**Serum proteome of patients with severe fever with thrombocytopenia syndrome**

Severe fever with thrombocytopenia syndrome (SFTS) is a tick-borne illness caused by Dabie bandavirus (SFTSV). It is marked by fever, a fall in platelet count and, in severe cases, multiple organ failure. Serum was taken from hospitalised patients soon after laboratory confirmation of infection, including patients who later recovered and patients who died. Serum proteins were separated by SDS-PAGE and digested in the gel before label-free mass spectrometry.

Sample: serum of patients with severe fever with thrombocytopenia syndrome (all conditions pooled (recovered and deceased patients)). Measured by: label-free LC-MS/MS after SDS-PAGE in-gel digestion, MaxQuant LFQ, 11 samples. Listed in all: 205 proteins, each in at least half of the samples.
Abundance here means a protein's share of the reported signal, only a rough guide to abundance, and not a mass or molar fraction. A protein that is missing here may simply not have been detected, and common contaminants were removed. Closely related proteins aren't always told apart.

| gene name | description | share (ppm) | seen in |
| --- | --- | --- | --- |
| ALB | Albumin | 430000 | 11/11 |
| IGHG1 | Immunoglobulin heavy constant gamma 1 | 53000 | 11/11 |
| TF | Serotransferrin | 45000 | 11/11 |
| HP | Haptoglobin | 42000 | 11/11 |
| SERPINA1 | Alpha-1-antitrypsin | 33000 | 11/11 |
| APOA1 | Apolipoprotein A-I | 31000 | 11/11 |
| C3 | Complement C3 | 31000 | 11/11 |
| A2M | Alpha-2-macroglobulin | 28000 | 11/11 |
| IGKC | Immunoglobulin kappa constant | 18000 | 11/11 |
| C4B | Complement C4-B | 16000 | 11/11 |
| ORM1 | Alpha-1-acid glycoprotein 1 | 15000 | 11/11 |
| APOB | Apolipoprotein B-100 | 13000 | 9/11 |
| IGLC2 | Immunoglobulin lambda constant 2 | 12000 | 11/11 |
| IGHM | Immunoglobulin heavy constant mu | 9700 | 11/11 |
| TTR | Transthyretin | 9100 | 11/11 |
| SERPING1 | Plasma protease C1 inhibitor | 7800 | 11/11 |
| SERPINA3 | Alpha-1-antichymotrypsin | 7500 | 11/11 |
| APOE | Apolipoprotein E | 7100 | 11/11 |
| IGHG2 | Immunoglobulin heavy constant gamma 2 | 7000 | 11/11 |
| CLU | Clusterin | 6600 | 11/11 |
| IGHA1 | Immunoglobulin heavy constant alpha 1 | 6500 | 11/11 |
| CP | Ceruloplasmin | 6000 | 11/11 |
| APOA2 | Apolipoprotein A-II | 5800 | 8/11 |
| CFB | Complement factor B | 4200 | 11/11 |
| APOD | Apolipoprotein D | 4100 | 11/11 |
| HPX | Hemopexin | 3900 | 11/11 |
| AZGP1 | Zinc-alpha-2-glycoprotein | 3800 | 11/11 |
| ITIH4 | Inter-alpha-trypsin inhibitor heavy chain H4 | 3700 | 11/11 |
| AMBP | Protein AMBP | 3600 | 11/11 |
| APOA4 | Apolipoprotein A-IV | 3500 | 10/11 |
| ORM2 | Alpha-1-acid glycoprotein 2 | 3200 | 11/11 |
| A1BG | Alpha-1B-glycoprotein | 3000 | 11/11 |
| IGLL5/IGLC1 | Immunoglobulin lambda-like polypeptide 5 | 2800 | 11/11 |
| GC | Vitamin D-binding protein | 2800 | 11/11 |
| ITIH2 | Inter-alpha-trypsin inhibitor heavy chain H2 | 2700 | 11/11 |
| SERPINC1 | Antithrombin-III | 2600 | 11/11 |
| CFH | Complement factor H | 2500 | 11/11 |
| PLG | Plasminogen | 2200 | 11/11 |
| RBP4 | Retinol-binding protein 4 | 2200 | 11/11 |
| AHSG | Alpha-2-HS-glycoprotein | 2000 | 11/11 |
| VTN | Vitronectin | 1900 | 11/11 |
| IGKV3-20 | Immunoglobulin kappa variable 3-20 | 1700 | 11/11 |
| IGKV2D-28/IGKV2-28 | Immunoglobulin kappa variable 2D-28 | 1600 | 11/11 |
| ITIH1 | Inter-alpha-trypsin inhibitor heavy chain H1 | 1600 | 9/11 |
| GSN | Gelsolin | 1600 | 11/11 |
| FN1 | Fibronectin | 1600 | 11/11 |
| IGLV1-47 | Immunoglobulin lambda variable 1-47 | 1500 | 11/11 |
| C1QB | Complement C1q subcomponent subunit B | 1500 | 9/11 |
| C8G | Complement component C8 gamma chain | 1500 | 11/11 |
| IGKV3-15 | Immunoglobulin kappa variable 3-15 | 1400 | 11/11 |
| PON1 | Serum paraoxonase/arylesterase 1 | 1400 | 9/11 |
| SAA4 | Serum amyloid A-4 protein | 1400 | 8/11 |
| LRG1 | Leucine-rich alpha-2-glycoprotein | 1400 | 11/11 |
| LGALS3BP | Galectin-3-binding protein | 1200 | 11/11 |
| IGKV3-11/IGKV3D-11 | Immunoglobulin kappa variable 3-11 | 1200 | 11/11 |
| F2 | Prothrombin | 1100 | 10/11 |
| IGHV3-72 | Immunoglobulin heavy variable 3-72 | 1000 | 11/11 |
| ACTG1 | Actin, cytoplasmic 2 | 880 | 11/11 |
| C4A | Complement C4-A | 810 | 11/11 |
| AFM | Afamin | 750 | 11/11 |
| APCS | Serum amyloid P-component | 690 | 11/11 |
| C5 | Complement C5 | 690 | 9/11 |
| KNG1 | Kininogen-1 | 680 | 11/11 |
| FGA | Fibrinogen alpha chain | 680 | 11/11 |
| APOL1 | Apolipoprotein L1 | 640 | 8/11 |
| IGHV3-7/IGHV3-48/IGHV3-11/… | Immunoglobulin heavy variable 3-7 | 600 | 11/11 |
| IGHV3-74 | Immunoglobulin heavy variable 3-74 | 590 | 11/11 |
| SERPIND1 | Heparin cofactor 2 | 570 | 10/11 |
| AGT | Angiotensinogen | 570 | 11/11 |
| DSP | Desmoplakin | 550 | 11/11 |
| IGHG3 | Immunoglobulin heavy constant gamma 3 | 550 | 9/11 |
| C4BPA | C4b-binding protein alpha chain | 540 | 9/11 |
| IGKV1-33/IGKV1D-33 | Immunoglobulin kappa variable 1-33 | 540 | 11/11 |
| LCORL | Ligand-dependent nuclear receptor corepressor-like protein | 520 | 8/11 |
| IGKV4-1 | Immunoglobulin kappa variable 4-1 | 510 | 11/11 |
| APOC3 | Apolipoprotein C-III | 500 | 8/11 |
| IGHG4 | Immunoglobulin heavy constant gamma 4 | 500 | 11/11 |
| IGKV1-5 | Immunoglobulin kappa variable 1-5 | 490 | 11/11 |
| IGLV3-10 | Immunoglobulin lambda variable 3-10 | 460 | 11/11 |
| HRG | Histidine-rich glycoprotein | 460 | 11/11 |
| C1S | Complement C1s subcomponent | 450 | 10/11 |
| IGLV1-51 | Immunoglobulin lambda variable 1-51 | 420 | 11/11 |
| CA1 | Carbonic anhydrase 1 | 420 | 11/11 |
| C1R | Complement C1r subcomponent | 420 | 11/11 |
| PROS1 | Vitamin K-dependent protein S | 380 | 8/11 |
| IGLV3-9 | Immunoglobulin lambda variable 3-9 | 370 | 10/11 |
| FCN3 | Ficolin-3 | 370 | 9/11 |
| SERPINF1 | Pigment epithelium-derived factor | 370 | 11/11 |
| APOC2 | Apolipoprotein C-II | 360 | 8/11 |
| CPN2 | Carboxypeptidase N subunit 2 | 350 | 11/11 |
| HPR | Haptoglobin-related protein | 340 | 9/11 |
| UBB/RPS27A | Polyubiquitin-B | 340 | 11/11 |
| APOH | Beta-2-glycoprotein 1 | 330 | 11/11 |
| CFI | Complement factor I | 330 | 11/11 |
| PRDX2 | Peroxiredoxin-2 | 330 | 11/11 |
| IGLV3-19 | Immunoglobulin lambda variable 3-19 | 330 | 11/11 |
| B2M | Beta-2-microglobulin | 320 | 11/11 |
| JCHAIN | Immunoglobulin J chain | 310 | 11/11 |
| HBD | Hemoglobin subunit delta | 300 | 10/11 |
| C1QC | Complement C1q subcomponent subunit C | 290 | 8/11 |
| SERPINF2 | Alpha-2-antiplasmin | 280 | 11/11 |
| IGLV2-8 | Immunoglobulin lambda variable 2-8 | 280 | 9/11 |
| IGHV4-34/IGHV4-59/IGHV4-38-2/… | Immunoglobulin heavy variable 4-34 | 270 | 9/11 |
| IGLV3-25 | Immunoglobulin lambda variable 3-25 | 270 | 11/11 |
| CD5L | CD5 antigen-like | 270 | 8/11 |
| C1QA | Complement C1q subcomponent subunit A | 260 | 8/11 |
| ITIH3 | Inter-alpha-trypsin inhibitor heavy chain H3 | 250 | 9/11 |
| PGLYRP2 | N-acetylmuramoyl-L-alanine amidase | 250 | 11/11 |
| C9 | Complement component C9 | 250 | 11/11 |
| IGKV2D-29 | Immunoglobulin kappa variable 2D-29 | 240 | 9/11 |
| S100A9 | Protein S100-A9 | 230 | 11/11 |
| JUP | Junction plakoglobin | 230 | 10/11 |
| LUM | Lumican | 220 | 11/11 |
| C7 | Complement component C7 | 210 | 9/11 |
| C6 | Complement component C6 | 200 | 9/11 |
| IGFALS | Insulin-like growth factor-binding protein complex acid labile subunit | 200 | 10/11 |
| PIGR | Polymeric immunoglobulin receptor | 180 | 6/11 |
| S100A8 | Protein S100-A8 | 150 | 10/11 |
| SERPINA7 | Thyroxine-binding globulin | 150 | 10/11 |
| KLKB1 | Plasma kallikrein | 150 | 8/11 |
| APOM | Apolipoprotein M | 150 | 10/11 |
| GPX3 | Glutathione peroxidase 3 | 150 | 11/11 |
| APOC1 | Apolipoprotein C-I | 140 | 8/11 |
| PPBP | Platelet basic protein | 140 | 8/11 |
| GAPDH | Glyceraldehyde-3-phosphate dehydrogenase | 140 | 10/11 |
| IGLV8-61 | Immunoglobulin lambda variable 8-61 | 130 | 7/11 |
| IGKV1-6 | Immunoglobulin kappa variable 1-6 | 120 | 11/11 |
| FTL | Ferritin light chain | 120 | 11/11 |
| IGLV1-40 | Immunoglobulin lambda variable 1-40 | 120 | 9/11 |
| IGKV1-8/IGKV1-9 | Immunoglobulin kappa variable 1-8 | 110 | 11/11 |
| CST3 | Cystatin-C | 110 | 11/11 |
| CPN1 | Carboxypeptidase N catalytic chain | 110 | 8/11 |
| SERPINA4 | Kallistatin | 100 | 10/11 |
| SERPINA5 | Plasma serine protease inhibitor | 100 | 10/11 |
| CFHR1 | Complement factor H-related protein 1 | 100 | 9/11 |
| C2 | Complement C2 | 97 | 8/11 |
| IGKV2-24/IGKV2D-24 | Immunoglobulin kappa variable 2-24 | 89 | 8/11 |
| SAA1 | Serum amyloid A-1 protein | 88 | 8/11 |
| SERPINA6 | Corticosteroid-binding globulin | 88 | 10/11 |
| ATRN | Attractin | 87 | 11/11 |
| SHBG | Sex hormone-binding globulin | 84 | 9/11 |
| IGHV3-30-5/IGHV3-30/IGHV3-23 | Immunoglobulin heavy variable 3-30-5 | 84 | 8/11 |
| IGLV7-46 | Immunoglobulin lambda variable 7-46 | 84 | 8/11 |
| CD14 | Monocyte differentiation antigen CD14 | 82 | 10/11 |
| IGLV2-18 | Immunoglobulin lambda variable 2-18 | 81 | 10/11 |
| A0A0G2JRQ6 | Ig-like domain-containing protein | 80 | 8/11 |
| APOC4 | Apolipoprotein C-IV | 77 | 7/11 |
| LYZ | Lysozyme C | 73 | 10/11 |
| ANXA2/ANXA2P2 | Annexin A2 | 72 | 11/11 |
| CTSD | Cathepsin D | 68 | 6/11 |
| F12 | Coagulation factor XII | 67 | 10/11 |
| ALDOB | Fructose-bisphosphate aldolase B | 59 | 8/11 |
| PF4 | Platelet factor 4 | 58 | 7/11 |
| LBP | Lipopolysaccharide-binding protein | 58 | 10/11 |
| FBLN1 | Fibulin-1 | 58 | 11/11 |
| IGKV1-17 | Immunoglobulin kappa variable 1-17 | 56 | 11/11 |
| CLEC3B | Tetranectin | 54 | 10/11 |
| IGKV2-30/IGKV2D-30 | Immunoglobulin kappa variable 2-30 | 52 | 9/11 |
| H4C1 | Histone H4 | 48 | 6/11 |
| THBS1 | Thrombospondin-1 | 46 | 11/11 |
| IGFBP3 | Insulin-like growth factor-binding protein 3 | 45 | 9/11 |
| IGLL1 | Immunoglobulin lambda-like polypeptide 1 | 43 | 9/11 |
| IGHV5-51 | Immunoglobulin heavy variable 5-51 | 42 | 10/11 |
| IGLV3-21 | Immunoglobulin lambda variable 3-21 | 42 | 8/11 |
| GPLD1 | Phosphatidylinositol-glycan-specific phospholipase D | 42 | 8/11 |
| FABP5 | Fatty acid-binding protein 5 | 40 | 7/11 |
| MASP2 | Mannan-binding lectin serine protease 2 | 38 | 10/11 |
| BTD | Biotinidase | 36 | 9/11 |
| PROC | Vitamin K-dependent protein C | 35 | 8/11 |
| PRG4 | Proteoglycan 4 | 33 | 9/11 |
| HBG1 | Hemoglobin subunit gamma-1 | 33 | 6/11 |
| LDHA | L-lactate dehydrogenase A chain | 33 | 10/11 |
| GGH | Gamma-glutamyl hydrolase | 33 | 10/11 |
| PRDX1 | Peroxiredoxin-1 | 33 | 8/11 |
| MBL2 | Mannose-binding protein C | 32 | 8/11 |
| F13B | Coagulation factor XIII B chain | 32 | 8/11 |
| BCHE | Cholinesterase | 31 | 8/11 |
| C8B | Complement component C8 beta chain | 26 | 7/11 |
| ADIPOQ | Adiponectin | 26 | 7/11 |
| F5 | Coagulation factor V | 26 | 8/11 |
| HSPB1 | Heat shock protein beta-1 | 25 | 7/11 |
| IGLV6-57 | Immunoglobulin lambda variable 6-57 | 25 | 8/11 |
| F10 | Coagulation factor X | 25 | 7/11 |
| CA2 | Carbonic anhydrase 2 | 23 | 7/11 |
| C1RL | Complement C1r subcomponent-like protein | 23 | 8/11 |
| EEF1A1/EEF1A1P5/EEF1A2 | Elongation factor 1-alpha 1 | 22 | 6/11 |
| IGKV1-16 | Immunoglobulin kappa variable 1-16 | 22 | 8/11 |
| ARG1 | Arginase-1 | 21 | 6/11 |
| VWF | von Willebrand factor | 20 | 10/11 |
| C8A | Complement component C8 alpha chain | 19 | 7/11 |
| QSOX1 | Sulfhydryl oxidase 1 | 18 | 8/11 |
| APOF | Apolipoprotein F | 18 | 7/11 |
| LTF | Lactotransferrin | 17 | 6/11 |
| HGFAC | Hepatocyte growth factor activator serine protease | 17 | 7/11 |
| HSPA8/HSPA2 | Heat shock cognate 71 kDa protein | 16 | 8/11 |
| PZP | Pregnancy zone protein | 15 | 6/11 |
| PLTP | Phospholipid transfer protein | 14 | 8/11 |
| LDHB | L-lactate dehydrogenase B chain | 11 | 6/11 |
| IGHV3-15 | Immunoglobulin heavy variable 3-15 | 11 | 7/11 |
| CPB2 | Carboxypeptidase B2 | 10 | 6/11 |
| F9 | Coagulation factor IX | 9.3 | 6/11 |
| GP1BA | Platelet glycoprotein Ib alpha chain | 8.3 | 8/11 |
| CFD | Complement factor D | 8 | 6/11 |
| SERPINA10 | Protein Z-dependent protease inhibitor | 5.5 | 7/11 |
| LCP1 | Plastin-2 | 3.8 | 6/11 |

The ranking follows the classic plasma pattern: albumin, immunoglobulins, transferrin, haptoglobin, alpha-1-antitrypsin, apolipoproteins and complement C3 lead. Acute-phase proteins such as alpha-1-acid glycoprotein and alpha-1-antichymotrypsin also rank highly, consistent with an ongoing inflammatory response.